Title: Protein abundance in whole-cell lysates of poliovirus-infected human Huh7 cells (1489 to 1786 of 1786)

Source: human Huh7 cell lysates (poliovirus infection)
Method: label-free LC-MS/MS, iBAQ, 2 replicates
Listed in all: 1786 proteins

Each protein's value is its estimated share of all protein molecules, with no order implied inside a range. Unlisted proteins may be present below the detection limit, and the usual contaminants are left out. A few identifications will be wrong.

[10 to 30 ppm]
DNM1L, Dynamin-1-like protein
MXRA8, Matrix remodeling-associated protein 8
SF3B5, Splicing factor 3B subunit 5
SQLE, Squalene monooxygenase
THOC2, THO complex subunit 2
TMEM126A, Transmembrane protein 126A

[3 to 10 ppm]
ABCB1, ATP-dependent translocase ABCB1
ABCF1, ATP-binding cassette sub-family F member 1
ADAR, Double-stranded RNA-specific adenosine deaminase
ADSL, Adenylosuccinate lyase
AGL, Glycogen debranching enzyme
ANXA9, Annexin A9
AP2B1, AP-2 complex subunit beta
AP2M1, AP-2 complex subunit mu
APLP2, Amyloid beta precursor like protein 2
ARHGAP1, Rho GTPase-activating protein 1
ARPC1A, Actin-related protein 2/3 complex subunit 1A
ASNS, Asparagine synthetase [glutamine-hydrolyzing]
ATP6V0A1, V-type proton ATPase 116 kDa subunit a 1
ATXN2L, Ataxin-2-like protein
BMP6, Bone morphogenetic protein 6
CBS, Cystathionine beta-synthase
CDC5L, Cell division cycle 5-like protein
CDH17, Cadherin-17
CEMIP2, Cell surface hyaluronidase CEMIP2
CHD4, Chromodomain-helicase-DNA-binding protein 4
CHERP, Calcium homeostasis endoplasmic reticulum protein
CIAPIN1, Anamorsin
CLGN, Calmegin
CLPTM1L, Lipid scramblase CLPTM1L
COL18A1, Collagen alpha-1(XVIII) chain
COLGALT1, Procollagen galactosyltransferase 1
CPD, Carboxypeptidase D
DDX27, Probable ATP-dependent RNA helicase DDX27
DDX50, ATP-dependent RNA helicase DDX50
DDX54, ATP-dependent RNA helicase DDX54
DDX56, Probable ATP-dependent RNA helicase DDX56
DHX30, ATP-dependent RNA helicase DHX30
DHX37, Probable ATP-dependent RNA helicase DHX37
DHX57, Putative ATP-dependent RNA helicase DHX57
DIAPH1, Protein diaphanous homolog 1
DKC1, H/ACA ribonucleoprotein complex subunit DKC1
DMD, Dystrophin
DSG2, Desmoglein-2
DSP, Desmoplakin
DST, Dystonin
EDC3, Enhancer of mRNA-decapping protein 3
EFCAB5, EF-hand calcium-binding domain-containing protein 5
EGR2, E3 SUMO-protein ligase EGR2
EIF2A, Eukaryotic translation initiation factor 2A
EIF2B4, Translation initiation factor eIF2B subunit delta
EIF2D, Eukaryotic translation initiation factor 2D
EMC9/MRPL11, ER membrane protein complex subunit 9
EPHX2, Bifunctional epoxide hydrolase 2
EPPK1, Epiplakin
ERBB3, Receptor tyrosine-protein kinase erbB-3
ERMP1, Endoplasmic reticulum metallopeptidase 1
EXOSC5, Exosome complex component RRP46
EXOSC9, Exosome complex component RRP45
FAM120A, Constitutive coactivator of PPAR-gamma-like protein 1
FAM162A, Protein FAM162A
FAM98B, Protein FAM98B
FLII, Protein flightless-1 homolog
FLOT1, Flotillin-1
FLOT2, Flotillin-2
FYN/LCK/SRC/…, Tyrosine-protein kinase Fyn
GART, Trifunctional purine biosynthetic protein adenosine-3
GATM/HTR6, Glycine amidinotransferase, mitochondrial
GBP2, Guanylate-binding protein 2
GCN1, Stalled ribosome sensor GCN1
GEMIN2, Gem-associated protein 2
GEMIN4, Gem-associated protein 4
GLIS2, Zinc finger protein GLIS2
GNG12, Guanine nucleotide-binding protein G(I)/G(S)/G(O) subunit gamma-12
GNL2, Nucleolar GTP-binding protein 2
GNPAT, Dihydroxyacetone phosphate acyltransferase
GOPC/MRPL47, Golgi-associated PDZ and coiled-coil motif-containing protein
GPC3, Glypican-3
H1-1, Histone H1.1
H1-10, Histone H1.10
HCFC1, Host cell factor 1
HK2, Hexokinase-2
HLA-C/IGHD, HLA class I histocompatibility antigen, C alpha chain
HTATIP2, Protein HTATIP2
HTRA3, Serine protease HTRA3
HUWE1, E3 ubiquitin-protein ligase HUWE1
IGF2BP2, Insulin-like growth factor 2 mRNA-binding protein 2
IGF2R, Cation-independent mannose-6-phosphate receptor
IKZF1, DNA-binding protein Ikaros
KDELR2, ER lumen protein-retaining receptor 2
KDM1A, Lysine-specific histone demethylase 1A
KPNA1, Importin subunit alpha-5
LAMC1, Laminin subunit gamma-1
LAMTOR2, Ragulator complex protein LAMTOR2
LARP1, La-related protein 1
LPCAT3/PLB1, Lysophospholipid acyltransferase 5
LRRC1, Leucine-rich repeat-containing protein 1
LRRFIP2, Leucine-rich repeat flightless-interacting protein 2
LTA4H, Leukotriene A-4 hydrolase
LUC7L3, Luc7-like protein 3
MAN2A1, Alpha-mannosidase 2
METAP2, Methionine aminopeptidase 2
MICOS13, MICOS complex subunit MIC13
MOV10, Helicase MOV-10
MTA2, Metastasis-associated protein MTA2
MTREX, Exosome RNA helicase MTR4
MVB12A, Multivesicular body subunit 12A
MYH14, Myosin-14
NAT10, RNA cytidine acetyltransferase
NEFH/HARS1, Neurofilament heavy polypeptide
NIFK, MKI67 FHA domain-interacting nucleolar phosphoprotein
NIP7, 60S ribosome subunit biogenesis protein NIP7 homolog
NUFIP2, FMR1-interacting protein NUFIP2
NUP160, Nuclear pore complex protein Nup160
NUP205, Nuclear pore complex protein Nup205
NUP210, Nuclear pore membrane glycoprotein 210
NUP214, Nuclear pore complex protein Nup214
NUP42, Nucleoporin NUP42
NXF1, Nuclear RNA export factor 1
OAZ1, Ornithine decarboxylase antizyme 1
OS9, Protein OS-9
P3H2, Prolyl 3-hydroxylase 2
PABPC5, Polyadenylate-binding protein 5
PBXIP1, Pre-B-cell leukemia transcription factor-interacting protein 1
PDCD1/PDK1, Programmed cell death protein 1
PICALM, Phosphatidylinositol-binding clathrin assembly protein
PKP2, Plakophilin-2
PLAA, Phospholipase A-2-activating protein
POLR1A, DNA-directed RNA polymerase I subunit RPA1
PPAN, Suppressor of SWI4 1 homolog
PPM1G/INPPL1, Protein phosphatase 1G
PPP3CA, Protein phosphatase 3 catalytic subunit alpha
PRC1, Protein regulator of cytokinesis 1
PRKRA, Interferon-inducible double-stranded RNA-dependent protein kinase activator A
PROM1, Prominin-1
PTPRF, Receptor-type tyrosine-protein phosphatase F
PUM3, Pumilio homolog 3
RAB13, Ras-related protein Rab-13
RAB4A, Ras-related protein Rab-4A
RBM10, RNA-binding protein 10
RBM42, RNA-binding protein 42
RFC2, Replication factor C subunit 2
RFC4, Replication factor C subunit 4
RGPD3/RGPD4/RGPD8/…, RanBP2-like and GRIP domain-containing protein 3
RIC8A, Chaperone Ric-8A
RPF2, Ribosome production factor 2 homolog
RPL7L1, Ribosomal protein uL30-like
SART3, Spliceosome associated factor 3, U4/U6 recycling protein
SBDS, Ribosome maturation protein SBDS
SDCBP, Syntenin-1
SEC24A, Protein transport protein Sec24A
SEC63, Translocation protein SEC63 homolog
SEL1L, Protein sel-1 homolog 1
SGPL1, Sphingosine-1-phosphate lyase 1
SHTN1, Shootin-1
SLC35B2, Adenosine 3'-phospho 5'-phosphosulfate transporter 1
SLC6A20, Sodium- and chloride-dependent transporter XTRP3
SLTM, SAFB-like transcription modulator
SMARCA5, SWI/SNF-related matrix-associated actin-dependent regulator of chromatin subfamily A member 5
SMARCC2, SWI/SNF complex subunit SMARCC2
SMCHD1, Structural maintenance of chromosomes flexible hinge domain-containing protein 1
SMPD4, Sphingomyelin phosphodiesterase 4
SMU1, WD40 repeat-containing protein SMU1
SON, Protein SON
SRRM1, Serine/arginine repetitive matrix protein 1
STAU2, Double-stranded RNA-binding protein Staufen homolog 2
STRBP, Spermatid perinuclear RNA-binding protein
STXBP1, Syntaxin-binding protein 1
SUV39H1, Histone-lysine N-methyltransferase SUV39H1
SYMPK, Symplekin
TAGLN, Transgelin
TBCE, Tubulin-specific chaperone E
TCERG1, Transcription elongation regulator 1
TCOF1, Treacle protein
TM9SF2, Transmembrane 9 superfamily member 2
TNFRSF21, Tumor necrosis factor receptor superfamily member 21
TRIO, Triple functional domain protein
TSR1, Pre-rRNA-processing protein TSR1 homolog
USP10, Ubiquitin carboxyl-terminal hydrolase 10
VAMP4, Vesicle-associated membrane protein 4
WDR6/TXNRD2, tRNA (34-2'-O)-methyltransferase regulator WDR6
XPO7, Exportin-7
YLPM1, YLP motif-containing protein 1
YTHDF3/YTHDF1, YTH domain-containing family protein 3
ZC3H15, Zinc finger CCCH domain-containing protein 15
ZCCHC3, Zinc finger CCHC domain-containing protein 3
ZNF638, Zinc finger protein 638
ZW10, Centromere/kinetochore protein zw10 homolog

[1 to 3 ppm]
AMFR, E3 ubiquitin-protein ligase AMFR
ANPEP, Aminopeptidase N
ATP10A/OPA1, Phospholipid-transporting ATPase VA
BAZ1B, Tyrosine-protein kinase BAZ1B
BID/ATP5MF, BH3-interacting domain death agonist
C19orf73/MTPAP, Putative uncharacterized protein C19orf73
CA9, Carbonic anhydrase 9
CEBPZ, CCAAT/enhancer-binding protein zeta
CHMP4A, Charged multivesicular body protein 4a
CUL4B, Cullin-4B
CYB561, Transmembrane ascorbate-dependent reductase CYB561
DDX20, Probable ATP-dependent RNA helicase DDX20
EIF2B5, Translation initiation factor eIF2B subunit epsilon
EXOSC10, Exosome complex component 10
EXOSC4, Exosome complex component RRP41
GBF1, Golgi-specific brefeldin A-resistance guanine nucleotide exchange factor 1
GEMIN5, Gem-associated protein 5
GPAT4, Glycerol-3-phosphate acyltransferase 4
GPATCH4, G patch domain-containing protein 4
GTF3C4, General transcription factor 3C polypeptide 4
KLC2, Kinesin light chain 2
LAD1, Ladinin-1
LCP1, Plastin-2
LPGAT1, Acyl-CoA:lysophosphatidylglycerol acyltransferase 1
LRRC40, Leucine-rich repeat-containing protein 40
MAP3K20, Mitogen-activated protein kinase kinase kinase 20
MORC2, ATPase MORC2
MYO1C, Unconventional myosin-Ic
MYO6, Unconventional myosin-VI
NCBP1, Nuclear cap-binding protein subunit 1
NID1, Nidogen-1
NOC2L, Nucleolar complex protein 2 homolog
NOC3L, Nucleolar complex protein 3 homolog
NOP9, Nucleolar protein 9
NUMA1, Nuclear mitotic apparatus protein 1
NUP153, Nuclear pore complex protein Nup153
NVL/BCAT2, Nuclear valosin-containing protein-like
OXSR1, Serine/threonine-protein kinase OSR1
PDCD11, Protein RRP5 homolog
PIGT, GPI-anchor transamidase component PIGT
POLR1E, DNA-directed RNA polymerase I subunit RPA49
POLR2A, DNA-directed RNA polymerase II subunit RPB1
PPP1R3A/PCK2, Protein phosphatase 1 regulatory subunit 3A
PRRC2C, Protein PRRC2C
RBM15, RNA-binding protein 15
RBM34, RNA-binding protein 34
RNF169, E3 ubiquitin-protein ligase RNF169
SCRIB, Protein scribble homolog
SEC16A, Protein transport protein Sec16A
SLC30A2, Proton-coupled zinc antiporter SLC30A2
SMARCD1, SWI/SNF-related matrix-associated actin-dependent regulator of chromatin subfamily D member 1
SORT1, Sortilin
SRP72, Signal recognition particle subunit SRP72
SRPK1, SRSF protein kinase 1
STAG2, Cohesin subunit SA-2
SUN2, SUN domain-containing protein 2
SUPT5H, Transcription elongation factor SPT5
SYNE1, Nesprin-1
TCAF1, TRPM8 channel-associated factor 1
TMED4, Transmembrane emp24 domain-containing protein 4
TMEM214, Transmembrane protein 214
TNPO3, Transportin-3
TOR4A, Torsin-4A
TPP2, Tripeptidyl-peptidase 2
TPX2, Targeting protein for Xklp2
TTLL12, Tubulin--tyrosine ligase-like protein 12
UFL1, E3 UFM1-protein ligase 1
USP15, Ubiquitin carboxyl-terminal hydrolase 15
USP7, Ubiquitin carboxyl-terminal hydrolase 7
WDR3, WD repeat-containing protein 3
WDR36, WD repeat-containing protein 36
YTHDF2, YTH domain-containing family protein 2

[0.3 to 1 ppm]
AP3D1, AP-3 complex subunit delta-1
BAZ2A, Bromodomain adjacent to zinc finger domain protein 2A
CASK, Peripheral plasma membrane protein CASK
CPSF2, Cleavage and polyadenylation specificity factor subunit 2
CRNKL1, Crooked neck-like protein 1
DCTN1, Dynactin subunit 1
ECPAS, Proteasome adapter and scaffold protein ECM29
EHD4, EH domain-containing protein 4
EPB41L5, Band 4.1-like protein 5
FMR1, Fragile X messenger ribonucleoprotein 1
GLYR1, Cytokine-like nuclear factor N-PAC
GTF3C3, General transcription factor 3C polypeptide 3
HEATR1, HEAT repeat-containing protein 1
IQGAP2, Ras GTPase-activating-like protein IQGAP2
KIF21A, Kinesin-like protein KIF21A
LRP1, Prolow-density lipoprotein receptor-related protein 1
MDN1, Midasin
MSH6, DNA mismatch repair protein Msh6
NCKAP1, Nck-associated protein 1
PDS5A, Sister chromatid cohesion protein PDS5 homolog A
PSME4, Proteasome activator complex subunit 4
RACGAP1, Rac GTPase-activating protein 1
RFC1, Replication factor C subunit 1
RRP12, RRP12-like protein
SLC4A7, Sodium bicarbonate cotransporter 3
SMC1A, Structural maintenance of chromosomes protein 1A
TRIM24, Transcription intermediary factor 1-alpha
TRIM56, E3 ubiquitin-protein ligase TRIM56
TRIM71, E3 ubiquitin-protein ligase TRIM71
UBR4, E3 ubiquitin-protein ligase UBR4
USP39, Ubiquitin carboxyl-terminal hydrolase 39
ZC3H18, Zinc finger CCCH domain-containing protein 18

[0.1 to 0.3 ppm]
MACF1/B9D1, Microtubule-actin cross-linking factor 1, isoforms 1/2/3/4/5
MYO18A, Unconventional myosin-XVIIIa
TJP1, Tight junction protein 1
TRIP12, E3 ubiquitin-protein ligase TRIP12
TTN, Titin
USP9X, Ubiquitin carboxyl-terminal hydrolase 9X